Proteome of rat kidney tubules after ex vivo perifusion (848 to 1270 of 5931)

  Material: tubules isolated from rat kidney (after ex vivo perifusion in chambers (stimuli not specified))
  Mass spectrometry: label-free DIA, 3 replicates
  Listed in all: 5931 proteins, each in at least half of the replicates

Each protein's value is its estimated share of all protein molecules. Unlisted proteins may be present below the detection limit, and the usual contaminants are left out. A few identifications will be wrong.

848. Psph Phosphoserine phosphatase | 110 ppm
849. Esd S-formylglutathione hydrolase | 110 ppm
850. Add3 Gamma-adducin | 110 ppm
851. Tra2b Transformer-2 protein homolog beta | 110 ppm
852. Slc12a1 Solute carrier family 12 member 1 | 110 ppm
853. Rras Ras-related protein R-Ras | 110 ppm
854. Tln1 Talin 1 | 110 ppm
855. Aif1l Allograft inflammatory factor 1-like | 110 ppm
856. Nit1 Deaminated glutathione amidase | 110 ppm
857. Iars2 isoleucine--tRNA ligase | 110 ppm
858. Aspa Aspartoacylase | 110 ppm
859. Tmed2 Transmembrane emp24 domain-containing protein 2 | 110 ppm
860. Afg3l2 AFG3 like matrix AAA peptidase subunit 2 | 110 ppm
861. Atp2a1 Sarcoplasmic/endoplasmic reticulum calcium ATPase 1 | 110 ppm
862. Adhfe1 Hydroxyacid-oxoacid transhydrogenase, mitochondrial | 110 ppm
863. Snrpd3 Small nuclear ribonucleoprotein Sm D3 | 110 ppm
864. Lpp Lipoma-preferred partner homolog | 110 ppm
865. Lamtor4 Ragulator complex protein LAMTOR4 | 110 ppm
866. Hnrnpl Heterogeneous nuclear ribonucleoprotein L | 110 ppm
867. Crat Carnitine O-acetyltransferase | 110 ppm
868. Arpc1a Actin-related protein 2/3 complex subunit 1A | 110 ppm
869. Arpc1b Actin-related protein 2/3 complex subunit 1B | 110 ppm
870. Lyrm7 Complex III assembly factor LYRM7 | 110 ppm
871. Rab6a Ras-related protein Rab-6A | 110 ppm
872. Aspdh Aspartate dehydrogenase domain-containing protein | 110 ppm
873. Sugct Succinyl-CoA:glutarate CoA-transferase | 110 ppm
874. Cttn Src substrate cortactin | 110 ppm
875. Hibch 3-hydroxyisobutyryl-CoA hydrolase, mitochondrial | 110 ppm
876. Fam136a Protein FAM136A | 110 ppm
877. Phyh Phytanoyl-CoA dioxygenase, peroxisomal | 110 ppm
878. Timm8b Mitochondrial import inner membrane translocase subunit Tim8 B | 110 ppm
879. Hprt1 Hypoxanthine-guanine phosphoribosyltransferase | 110 ppm
880. Psma5 Proteasome subunit alpha type-5 | 110 ppm
881. Carhsp1 Calcium-regulated heat stable protein 1 | 110 ppm
882. Hsd11b2 11-beta-hydroxysteroid dehydrogenase type 2 | 100 ppm
883. Tmed9 Transmembrane emp24 domain-containing protein 9 | 100 ppm
884. Banf1 Barrier-to-autointegration factor | 100 ppm
885. Marcks Myristoylated alanine-rich C-kinase substrate | 100 ppm
886. Snx5 Sorting nexin-5 | 100 ppm
887. Pm20d1 Peptidase M20 domain containing 1 | 100 ppm
888. Inmt Indolethylamine N-methyltransferase | 100 ppm
889. Khdrbs1 KH domain-containing, RNA-binding, signal transduction-associated protein 1 | 100 ppm
890. Mtx1 Metaxin-1 | 100 ppm
891. Miox Inositol oxygenase | 100 ppm
892. Mfsd4b2l1 Similar to KIAA1919 protein | 100 ppm
893. Magoh Protein mago nashi homolog | 100 ppm
894. Pcbp2 Poly(rC) binding protein 2 | 100 ppm
895. Gns N-acetylglucosamine-6-sulfatase | 100 ppm
896. Mlec Malectin | 100 ppm
897. Ddx39b Spliceosome RNA helicase Ddx39b | 100 ppm
898. Tfam Transcription factor A, mitochondrial | 100 ppm
899. Fam162a Protein FAM162A | 100 ppm
900. Erh Enhancer of rudimentary homolog | 100 ppm
901. Rps27l Small ribosomal subunit protein eS27-like | 100 ppm
902. Slc25a21 Mitochondrial 2-oxodicarboxylate carrier | 100 ppm
903. Ndufaf3 NADH dehydrogenase [ubiquinone] 1 alpha subcomplex assembly factor 3 | 100 ppm
904. Stip1 Stress-induced-phosphoprotein 1 | 100 ppm
905. Arf5 ADP-ribosylation factor 5 | 100 ppm
906. M6pr Cation-dependent mannose-6-phosphate receptor | 100 ppm
907. Gcsh Glycine cleavage system H protein, mitochondrial | 100 ppm
908. Pdcd10 Programmed cell death protein 10 | 99 ppm
909. Txnrd2 Thioredoxin reductase 2, mitochondrial | 99 ppm
910. Col6a2 Collagen type VI alpha 2 chain | 99 ppm
911. Slc22a8 Organic anion transporter 3 | 99 ppm
912. Dnajb11 DnaJ homolog subfamily B member 11 | 99 ppm
913. Car14 Carbonic anhydrase 14 | 99 ppm
914. Flnb Filamin B | 99 ppm
915. Mmut Methylmalonyl-CoA mutase, mitochondrial | 98 ppm
916. Ckb Creatine kinase B-type | 98 ppm
917. Sec61a1 Protein transport protein Sec61 subunit alpha isoform 1 | 97 ppm
918. Palm Paralemmin-1 | 97 ppm
919. Akr1c13 Aldo-keto reductase family 1, member C13 | 97 ppm
920. Lyplal1 palmitoyl-protein hydrolase | 97 ppm
921. Dnpep Aspartyl aminopeptidase | 97 ppm
922. Rps17 Small ribosomal subunit protein eS17 | 97 ppm
923. Blvra Biliverdin reductase A | 97 ppm
924. Ptges3 Prostaglandin E synthase 3 | 97 ppm
925. Txnl1 Thioredoxin-like protein 1 | 96 ppm
926. Lmnb2 Lamin B2 | 96 ppm
927. Rpl32 Large ribosomal subunit protein eL32 | 96 ppm
928. Lrrc59 Leucine-rich repeat-containing protein 59 | 96 ppm
929. Clint1 Clathrin interactor 1 | 96 ppm
930. Psat1 Phosphoserine aminotransferase | 96 ppm
931. Anxa3 Annexin A3 | 96 ppm
932. Bcam Basal cell adhesion molecule | 95 ppm
933. Slc47a1 Multidrug and toxin extrusion protein 1 | 95 ppm
934. Serbp1 SERPINE1 mRNA-binding protein 1 | 94 ppm
935. Isoc1 Isochorismatase domain-containing protein 1 | 94 ppm
936. Mrpl17 Large ribosomal subunit protein bL17m | 94 ppm
937. Snx6 Sorting nexin | 94 ppm
938. Ppif Peptidyl-prolyl cis-trans isomerase F, mitochondrial | 94 ppm
939. Glul Glutamine synthetase | 94 ppm
940. Tomm70 Mitochondrial import receptor subunit TOM70 | 94 ppm
941. Apoc1 Apolipoprotein C-I | 94 ppm
942. Arcn1 Coatomer subunit delta | 94 ppm
943. Kyat3 Kynurenine--oxoglutarate transaminase 3 | 94 ppm
944. Psma1 Proteasome subunit alpha type-1 | 93 ppm
945. Oplah 5-oxoprolinase | 93 ppm
946. Ugdh UDP-glucose 6-dehydrogenase | 93 ppm
947. Fermt2 FERM domain containing kindlin 2 | 93 ppm
948. Slc22a1 Solute carrier family 22 member 1 | 92 ppm
949. Psmc2 26S proteasome regulatory subunit 7 | 92 ppm
950. Coa4 Cytochrome c oxidase assembly factor 4 homolog | 92 ppm
951. Tmem43 Transmembrane protein 43 | 92 ppm
952. Mmgt1 ER membrane protein complex subunit 5 | 92 ppm
953. Anxa7 Annexin | 92 ppm
954. Psmb4 Proteasome subunit beta type-4 | 92 ppm
955. Slc22a2 Solute carrier family 22 member 2 | 91 ppm
956. Coasy Coenzyme A synthase | 91 ppm
957. Xylb Xylulose kinase | 91 ppm
958. Ppp1cb Serine/threonine-protein phosphatase PP1-beta catalytic subunit | 91 ppm
959. Pls1 Plastin 1 | 91 ppm
960. Vps35 Vacuolar protein sorting-associated protein 35 | 91 ppm
961. Fundc2 FUN14 domain-containing protein 2 | 91 ppm
962. Cap1 Adenylyl cyclase-associated protein 1 | 91 ppm
963. Mcee Methylmalonyl CoA epimerase | 91 ppm
964. Ambp Protein AMBP | 90 ppm
965. Bhmt Betaine--homocysteine S-methyltransferase 1 | 90 ppm
966. Cav1 Caveolin-1 | 90 ppm
967. Hspg2 Heparan sulfate proteoglycan 2 | 89 ppm
968. Srsf7 Serine and arginine rich splicing factor 7 | 89 ppm
969. Gmfb Glia maturation factor beta | 89 ppm
970. Afmid Kynurenine formamidase | 89 ppm
971. Snrnp70 U1 small nuclear ribonucleoprotein 70 kDa | 89 ppm
972. Psma7 Proteasome subunit alpha type-7 | 89 ppm
973. Flot1 Flotillin-1 | 89 ppm
974. Mlycd Malonyl-CoA decarboxylase, mitochondrial | 89 ppm
975. Dync1li1 Cytoplasmic dynein 1 light intermediate chain 1 | 89 ppm
976. Vps29 Vacuolar protein sorting-associated protein 29 | 89 ppm
977. Des Desmin | 88 ppm
978. Myo1d Unconventional myosin-Id | 88 ppm
979. Abcb7 Iron-sulfur clusters transporter ABCB7, mitochondrial | 87 ppm
980. Picalm Phosphatidylinositol-binding clathrin assembly protein | 87 ppm
981. Csde1 Cold shock domain-containing protein E1 | 87 ppm
982. Pabpc1 Polyadenylate-binding protein 1 | 86 ppm
983. Rab5b small monomeric GTPase | 86 ppm
984. Ftl1 Ferritin light chain 1 | 86 ppm
985. Psma3 Proteasome subunit alpha type-3 | 86 ppm
986. Hspb1 Heat shock protein beta-1 | 86 ppm
987. Ndufaf4 NADH dehydrogenase [ubiquinone] 1 alpha subcomplex assembly factor 4 | 86 ppm
988. Ephx2 Bifunctional epoxide hydrolase 2 | 85 ppm
989. Preb Guanine nucleotide-exchange factor SEC12 | 85 ppm
990. Psmb7 Proteasome subunit beta type-7 | 85 ppm
991. Mrps26 Small ribosomal subunit protein mS26 | 85 ppm
992. Hnrnpa1 Heterogeneous nuclear ribonucleoprotein A1 | 85 ppm
993. Nsf Vesicle-fusing ATPase | 85 ppm
994. Pgd 6-phosphogluconate dehydrogenase, decarboxylating | 85 ppm
995. Abhd11 sn-1-specific diacylglycerol lipase ABHD11 | 84 ppm
996. Pafah1b1 Platelet-activating factor acetylhydrolase IB subunit alpha | 84 ppm
997. Purb Transcriptional regulator protein Pur-beta | 84 ppm
998. Anxa13 Annexin | 84 ppm
999. Acsf3 Acyl-CoA synthetase family member 3 | 84 ppm
1000. Ppic Peptidyl-prolyl cis-trans isomerase | 84 ppm
1001. Tmem33 Transmembrane protein 33 | 84 ppm
1002. Gk Glycerol kinase | 84 ppm
1003. Skp1 S-phase kinase-associated protein 1 | 84 ppm
1004. Ndufaf2 NADH:ubiquinone oxidoreductase complex assembly factor 2 | 83 ppm
1005. Cavin2 Caveolae-associated protein 2 | 83 ppm
1006. Slirp SRA stem-loop interacting RNA binding protein | 83 ppm
1007. Thnsl2 Threonine synthase-like 2 | 83 ppm
1008. Ada Adenosine deaminase | 83 ppm
1009. Acot9 Acyl-CoA thioesterase 9 | 83 ppm
1010. Cryab Alpha-crystallin B chain | 83 ppm
1011. Cavin1 Caveolae-associated protein 1 | 83 ppm
1012. Eloc Elongin-C | 83 ppm
1013. Pnpo Pyridoxine-5'-phosphate oxidase | 82 ppm
1014. Dync1h1 Cytoplasmic dynein 1 heavy chain 1 | 82 ppm
1015. Echdc3 Enoyl-CoA hydratase domain-containing protein 3, mitochondrial | 82 ppm
1016. Sec22b Vesicle-trafficking protein SEC22b | 82 ppm
1017. Ube2m E2 NEDD8-conjugating enzyme | 82 ppm
1018. Hopx Homeodomain-only protein | 82 ppm
1019. Tbrg4 FAST kinase domain-containing protein 4 | 82 ppm
1020. Mt-nd4 NADH-ubiquinone oxidoreductase chain 4 | 82 ppm
1021. Psmb5 Proteasome subunit beta type-5 | 81 ppm
1022. Ptgr2 Prostaglandin reductase 2 | 81 ppm
1023. Mthfs 5-formyltetrahydrofolate cyclo-ligase | 81 ppm
1024. Adh5 Alcohol dehydrogenase class-3 | 81 ppm
1025. Dynlrb1 Dynein light chain roadblock-type 1 | 81 ppm
1026. Lama1 Laminin subunit alpha 1 | 81 ppm
1027. Prpf19 Pre-mRNA-processing factor 19 | 81 ppm
1028. Ddost Dolichyl-diphosphooligosaccharide--protein glycosyltransferase 48 kDa subunit | 80 ppm
1029. Mrps25 Small ribosomal subunit protein mS25 | 80 ppm
1030. Clpx ATP-dependent clpX-like chaperone, mitochondrial | 80 ppm
1031. Fam151a Protein FAM151A | 80 ppm
1032. Ptges2 Prostaglandin E synthase 2 | 80 ppm
1033. Cct2 T-complex protein 1 subunit beta | 80 ppm
1034. Rbp4 Retinol-binding protein 4 | 79 ppm
1035. Mrpl45 Large ribosomal subunit protein mL45 | 79 ppm
1036. Amn Protein amnionless | 79 ppm
1037. Ssr4 Translocon-associated protein subunit delta | 79 ppm
1038. Mgam Maltase-glucoamylase | 79 ppm
1039. Glrx5 Glutaredoxin 5 | 79 ppm
1040. Itga6 Integrin subunit alpha 6 | 79 ppm
1041. Dync1i2 Cytoplasmic dynein 1 intermediate chain 2 | 79 ppm
1042. Tecr Very-long-chain enoyl-CoA reductase | 79 ppm
1043. Maob Amine oxidase [flavin-containing] B | 78 ppm
1044. Prkar2a cAMP-dependent protein kinase type II-alpha regulatory subunit | 78 ppm
1045. Mrps23 Mitochondrial ribosomal protein S23 | 78 ppm
1046. Magt1 Dolichyl-diphosphooligosaccharide--protein glycosyltransferase subunit MAGT1 | 78 ppm
1047. Spr Sepiapterin reductase | 78 ppm
1048. Acot13 Acyl-CoA thioesterase 13 | 78 ppm
1049. Tpt1 Translationally-controlled tumor protein | 78 ppm
1050. Hgd Homogentisate 1,2-dioxygenase | 78 ppm
1051. Hspa12a Heat shock protein family A (Hsp70) member 12A | 78 ppm
1052. Mpv17l MPV17 mitochondrial inner membrane protein like | 78 ppm
1053. Tmpo Lamina-associated polypeptide 2, isoform beta | 78 ppm
1054. Gipc2 PDZ domain-containing protein GIPC2 | 77 ppm
1055. Fkbp3 peptidylprolyl isomerase | 77 ppm
1056. Ckap4 Cytoskeleton-associated protein 4 | 77 ppm
1057. Snd1 Staphylococcal nuclease domain-containing protein 1 | 77 ppm
1058. Anxa11 Annexin | 77 ppm
1059. Iqgap2 IQ motif containing GTPase activating protein 2 | 76 ppm
1060. Tpm1 Tropomyosin alpha-1 chain | 76 ppm
1061. Glod4 Glyoxalase domain-containing protein 4 | 76 ppm
1062. Vwa8 von Willebrand factor A domain containing 8 | 76 ppm
1063. Ahcyl2 Adenosylhomocysteinase-like 2 | 76 ppm
1064. Vamp2 Vesicle-associated membrane protein 2 | 76 ppm
1065. Twf1 Twinfilin-1 | 76 ppm
1066. Serpinh1 Serpin H1 | 75 ppm
1067. Cdhr5 Cadherin-related family member 5 | 75 ppm
1068. Map4 Microtubule-associated protein 4 | 75 ppm
1069. Pmpca Mitochondrial-processing peptidase subunit alpha | 75 ppm
1070. Dnaja3 DnaJ heat shock protein family (Hsp40) member A3 | 75 ppm
1071. Hnrnpf Heterogeneous nuclear ribonucleoprotein F | 75 ppm
1072. Manf Mesencephalic astrocyte-derived neurotrophic factor | 75 ppm
1073. Ctnnd1 Catenin delta 1 | 74 ppm
1074. Dnm2 Dynamin-2 | 74 ppm
1075. Alad Delta-aminolevulinic acid dehydratase | 74 ppm
1076. Mal2 MAL2A | 74 ppm
1077. Ssb Lupus La protein homolog | 74 ppm
1078. Ppp2r1a Protein phosphatase 2 scaffold subunit A alpha | 74 ppm
1079. Fxn Frataxin, mitochondrial | 74 ppm
1080. Mep1b Meprin A subunit beta | 73 ppm
1081. Cd59 CD59 glycoprotein | 73 ppm
1082. Prxl2b Prostamide/prostaglandin F synthase | 73 ppm
1083. Gba3 Glucosylceramidase beta 3 | 73 ppm
1084. Ppfibp1 PPFIA binding protein 1 | 73 ppm
1085. Oxa1l OXA1L, mitochondrial inner membrane protein | 73 ppm
1086. Pgm1 Phosphoglucomutase-1 | 73 ppm
1087. Fbl rRNA 2'-O-methyltransferase fibrillarin | 73 ppm
1088. Hdgf Hepatoma-derived growth factor | 72 ppm
1089. Ugt2b15 UDP-glucuronosyltransferase 2B15 | 72 ppm
1090. Tmed5 Transmembrane emp24 domain-containing protein 5 | 72 ppm
1091. Ralb Ras-related protein Ral-B | 72 ppm
1092. Dpysl2 Dihydropyrimidinase-related protein 2 | 72 ppm
1093. Calml4 Calmodulin-like 4 | 72 ppm
1094. Glod5 Glyoxalase domain-containing protein 5 | 72 ppm
1095. Serpina4 Serpin family A member 4 | 72 ppm
1096. Ddx3y RNA helicase | 72 ppm
1097. Arl6ip5 PRA1 family protein 3 | 72 ppm
1098. Mecr Enoyl-[acyl-carrier-protein] reductase, mitochondrial | 71 ppm
1099. Septin11 Septin-11 | 71 ppm
1100. Emc7 Endoplasmic reticulum membrane protein complex subunit 7 | 71 ppm
1101. Tpmt Thiopurine S-methyltransferase | 71 ppm
1102. Dctn2 Dynactin subunit 2 | 71 ppm
1103. Ddx1 ATP-dependent RNA helicase DDX1 | 71 ppm
1104. Hccs Holocytochrome c-type synthase | 71 ppm
1105. Icam2 Intercellular adhesion molecule 2 | 71 ppm
1106. Tmem205 Transmembrane protein 205 | 71 ppm
1107. Snrpd1 Small nuclear ribonucleoprotein Sm D1 | 71 ppm
1108. Dhrs1 Dehydrogenase/reductase 1 | 71 ppm
1109. Rbmxrtl RNA-binding motif protein, X chromosome retrogene-like | 70 ppm
1110. Cgnl1 Cingulin-like 1 | 70 ppm
1111. Ttc36 Tetratricopeptide repeat protein 36 | 70 ppm
1112. Slc34a1 Sodium-dependent phosphate transport protein 2A | 70 ppm
1113. Cbr1 Carbonyl reductase [NADPH] 1 | 70 ppm
1114. Ola1 Obg-like ATPase 1 | 70 ppm
1115. Rpl30 Large ribosomal subunit protein eL30 | 70 ppm
1116. B0BNC9 Quinone oxidoreductase-like protein 2 | 70 ppm
1117. Nedd8 Ubiquitin-like protein NEDD8 | 70 ppm
1118. Enpp6 Glycerophosphocholine cholinephosphodiesterase ENPP6 | 69 ppm
1119. Eif4a3 Eukaryotic initiation factor 4A-III | 69 ppm
1120. Col6a3 Collagen type VI alpha 3 chain | 69 ppm
1121. Nphs2 Podocin | 69 ppm
1122. Ptgr3 Prostaglandin reductase 3 | 69 ppm
1123. Paics Bifunctional phosphoribosylaminoimidazole carboxylase/phosphoribosylaminoimidazole succinocarboxamide synthetase | 68 ppm
1124. Apoa1 Apolipoprotein A-I | 68 ppm
1125. Naprt Nicotinate phosphoribosyltransferase | 68 ppm
1126. Mrps21 Mitochondrial ribosomal protein S21 | 68 ppm
1127. Elob Elongin-B | 68 ppm
1128. Impa1 Inositol monophosphatase 1 | 68 ppm
1129. Dnajc13 DnaJ heat shock protein family (Hsp40) member C13 | 68 ppm
1130. Clpp ATP-dependent Clp protease proteolytic subunit | 67 ppm
1131. Nucks1 Nuclear ubiquitous casein and cyclin-dependent kinase substrate 1 | 67 ppm
1132. Mapt Microtubule-associated protein tau | 67 ppm
1133. Fam3c Protein FAM3C | 67 ppm
1134. Mt-nd1 NADH-ubiquinone oxidoreductase chain 1 | 67 ppm
1135. Mrpl24 Large ribosomal subunit protein uL24m | 67 ppm
1136. Msrb2 Methionine-R-sulfoxide reductase B2, mitochondrial | 67 ppm
1137. Dars1 Aspartate--tRNA ligase, cytoplasmic | 67 ppm
1138. Rtn4 Reticulon-4 | 67 ppm
1139. Map2k1 Dual specificity mitogen-activated protein kinase kinase 1 | 66 ppm
1140. Rab17 RAB17, member RAS oncogene family | 66 ppm
1141. Uba1 Ubiquitin-like modifier-activating enzyme 1 | 66 ppm
1142. Ranbp1l1 RanBD1 domain-containing protein | 66 ppm
1143. Hdlbp Vigilin | 66 ppm
1144. Naga Alpha-N-acetylgalactosaminidase | 66 ppm
1145. Apoh Beta-2-glycoprotein 1 | 66 ppm
1146. Srp72 Signal recognition particle subunit SRP72 | 66 ppm
1147. Sntb2 Syntrophin, beta 2 | 66 ppm
1148. Get3 ATPase Get3 | 66 ppm
1149. Acot8 Acyl-coenzyme A thioesterase 8 | 66 ppm
1150. Psmc5 26S proteasome regulatory subunit 8 | 65 ppm
1151. Tf Serotransferrin | 65 ppm
1152. Tmem30a Cell cycle control protein 50A | 65 ppm
1153. Dio1 Type I iodothyronine deiodinase | 65 ppm
1154. Tex264 Testis expressed 264 | 65 ppm
1155. Tpd52l2 Tumor protein D54 | 64 ppm
1156. Cnrip1 CB1 cannabinoid receptor-interacting protein 1 | 64 ppm
1157. Pitrm1 Pitrilysin metalloproteinase 1 | 64 ppm
1158. Coa7 Cytochrome c oxidase assembly factor 7 | 64 ppm
1159. Fdxr NADPH:adrenodoxin oxidoreductase, mitochondrial | 64 ppm
1160. Copa Coatomer subunit alpha | 64 ppm
1161. Lman1 Protein ERGIC-53 | 64 ppm
1162. Bzw1 eIF5-mimic protein 2 | 64 ppm
1163. Ces1e Carboxylesterase 1E | 64 ppm
1164. Spcs2 Signal peptidase complex subunit 2 | 63 ppm
1165. Slc16a1 Monocarboxylate transporter 1 | 63 ppm
1166. Lsm6 LSM6 homolog, U6 small nuclear RNA and mRNA degradation associated | 63 ppm
1167. Elavl1 ELAV-like protein 1 | 63 ppm
1168. Higd2a HIG1 hypoxia inducible domain family, member 2A | 63 ppm
1169. Acp1 Low molecular weight phosphotyrosine protein phosphatase | 63 ppm
1170. Mapre1 Microtubule-associated protein RP/EB family member 1 | 63 ppm
1171. Dglucy D-glutamate cyclase | 63 ppm
1172. Prkar1a cAMP-dependent protein kinase type I-alpha regulatory subunit | 63 ppm
1173. Pgrmc2 Membrane-associated progesterone receptor component 2 | 63 ppm
1174. Pdk3 Protein-serine/threonine kinase | 63 ppm
1175. Tubb5 Tubulin beta-5 chain | 62 ppm
1176. Ca1 Carbonic anhydrase 1 | 62 ppm
1177. Tmem109 Voltage-gated monoatomic cation channel TMEM109 | 62 ppm
1178. Col4a3 Collagen type IV alpha 3 chain | 62 ppm
1179. Uap1l1 UDP-N-acetylglucosamine pyrophosphorylase 1 like 1 | 62 ppm
1180. Hnrnpab Heterogeneous nuclear ribonucleoprotein A/B | 62 ppm
1181. Smarca2 SWI/SNF related, matrix associated, actin dependent regulator of chromatin, subfamily a, member 2 | 62 ppm
1182. Diablol1 Direct IAP-binding protein with low pI | 62 ppm
1183. Rab24 Max dimerization protein 3 | 61 ppm
1184. Cops7a COP9 signalosome subunit 7A | 61 ppm
1185. Tagln Transgelin | 61 ppm
1186. Vps26a Vacuolar protein sorting-associated protein 26A | 61 ppm
1187. Ap2b1 AP-2 complex subunit beta | 61 ppm
1188. Arsb Arylsulfatase B | 61 ppm
1189. Coq6 Ubiquinone biosynthesis monooxygenase COQ6, mitochondrial | 61 ppm
1190. Cyb5r1 NADH-cytochrome b5 reductase 1 | 61 ppm
1191. Ugp2 UTP--glucose-1-phosphate uridylyltransferase | 61 ppm
1192. Krt18 Keratin, type I cytoskeletal 18 | 60 ppm
1193. Zmpste24 CAAX prenyl protease | 60 ppm
1194. Atp6v1g3 V-type proton ATPase subunit G | 60 ppm
1195. Ptbp3 Polypyrimidine tract-binding protein 3 | 60 ppm
1196. Ctnnb1 Catenin beta-1 | 60 ppm
1197. Arhgdib Rho GDP dissociation inhibitor beta | 60 ppm
1198. Tpd52 Tumor protein D52 | 60 ppm
1199. Eif3e Eukaryotic translation initiation factor 3 subunit E | 60 ppm
1200. Sfxn5 Sideroflexin-5 | 60 ppm
1201. Comtd1 Catechol-O-methyltransferase domain containing 1 | 60 ppm
1202. Psmd7 Proteasome 26S subunit, non-ATPase 7 | 59 ppm
1203. Ppm1a Protein phosphatase 1A | 59 ppm
1204. Rer1 Protein RER1 | 59 ppm
1205. AABR07016623.1 Large ribosomal subunit protein eL28 | 59 ppm
1206. Chpt1 Cholinephosphotransferase 1 | 59 ppm
1207. Mtdh Protein LYRIC | 59 ppm
1208. Cbs Cystathionine beta-synthase | 59 ppm
1209. Cst3 Cystatin-C | 59 ppm
1210. Mcur1 Mitochondrial calcium uniporter regulator 1 | 58 ppm
1211. Mydgf Myeloid-derived growth factor | 58 ppm
1212. Serpinb6a Serpin B6 | 58 ppm
1213. Clic5 Chloride intracellular channel protein 5 | 58 ppm
1214. Aars1 Alanine--tRNA ligase, cytoplasmic | 58 ppm
1215. Umps Uridine 5'-monophosphate synthase | 58 ppm
1216. Tomm40 Mitochondrial import receptor subunit TOM40 homolog | 58 ppm
1217. Napg Gamma-soluble NSF attachment protein | 58 ppm
1218. Cyp4a14 Cytochrome P450 4A14 | 58 ppm
1219. Misp3 MISP family member 3 | 58 ppm
1220. Galk1 galactokinase | 58 ppm
1221. Gnai3 Guanine nucleotide-binding protein G(i) subunit alpha-3 | 58 ppm
1222. Septin7 Septin-7 | 58 ppm
1223. Vill Villin-like | 58 ppm
1224. Hm13 Histocompatibility minor 13 | 58 ppm
1225. Nt5c2 Cytosolic purine 5'-nucleotidase | 58 ppm
1226. Ca4 Carbonic anhydrase 4 | 57 ppm
1227. Ppp1ca Serine/threonine-protein phosphatase PP1-alpha catalytic subunit | 57 ppm
1228. Surf1 Surfeit locus protein 1 | 57 ppm
1229. Etfrf1 Electron transfer flavoprotein regulatory factor 1 | 57 ppm
1230. Entpd5 Ectonucleoside triphosphate diphosphohydrolase 5 | 57 ppm
1231. Ppm1k Protein phosphatase Mn(2+)-dependent 1K | 56 ppm
1232. Hnrnpul2 Heterogeneous nuclear ribonucleoprotein U-like 2 | 56 ppm
1233. Slc29a3 Equilibrative nucleoside transporter 3 | 56 ppm
1234. Apoa2 Apolipoprotein A-II | 56 ppm
1235. Mrps17 Mitochondrial ribosomal protein S17 | 56 ppm
1236. Prodh Proline dehydrogenase | 56 ppm
1237. Vps35l VPS35 endosomal protein-sorting factor-like | 56 ppm
1238. Yes1 Tyrosine-protein kinase Yes | 56 ppm
1239. Tfg Trafficking from ER to golgi regulator | 56 ppm
1240. Ces1d Carboxylesterase 1D | 56 ppm
1241. Gstm1 Glutathione S-transferase Mu 1 | 56 ppm
1242. Dnajc3 DnaJ homolog subfamily C member 3 | 56 ppm
1243. Calu Calumenin | 55 ppm
1244. Stx7 Syntaxin-7 | 55 ppm
1245. Parva Alpha-parvin | 55 ppm
1246. Pitpnb Phosphatidylinositol transfer protein beta isoform | 55 ppm
1247. Taco1 Translational activator of cytochrome c oxidase 1 | 55 ppm
1248. Poldip2 DNA polymerase delta interacting protein 2 | 55 ppm
1249. Blvrb Biliverdin reductase B | 55 ppm
1250. Actl6a Actin-like 6A | 55 ppm
1251. Ptpmt1 Phosphatidylglycerophosphatase and protein-tyrosine phosphatase 1 | 55 ppm
1252. Ywhah 14-3-3 protein eta | 55 ppm
1253. Mrpl28 Large ribosomal subunit protein bL28m | 55 ppm
1254. Mep1a Meprin A subunit alpha | 55 ppm
1255. Mien1 Migration and invasion enhancer 1 | 54 ppm
1256. Epb41 Protein 4.1 | 54 ppm
1257. Psmc1 26S proteasome regulatory subunit 4 | 54 ppm
1258. Mrps5 Small ribosomal subunit protein uS5m | 54 ppm
1259. Ahnak AHNAK nucleoprotein | 54 ppm
1260. Cenpv Centromere protein V | 54 ppm
1261. Stxbp2 Syntaxin-binding protein 2 | 54 ppm
1262. Nudc Nuclear migration protein nudC | 54 ppm
1263. Chchd6 MICOS complex subunit Mic25 | 54 ppm
1264. Eef1b2 Eukaryotic translation elongation factor 1 beta 2 | 54 ppm
1265. Glg1 Golgi apparatus protein 1 | 54 ppm
1266. Hycc1 Hyccin PI4KA lipid kinase complex subunit 1 | 54 ppm
1267. Trappc3 Trafficking protein particle complex subunit 3 | 54 ppm
1268. Vasp Vasodilator-stimulated phosphoprotein | 54 ppm
1269. Ehd2 EH domain-containing protein 2 | 54 ppm
1270. Kif5b Kinesin-1 heavy chain | 54 ppm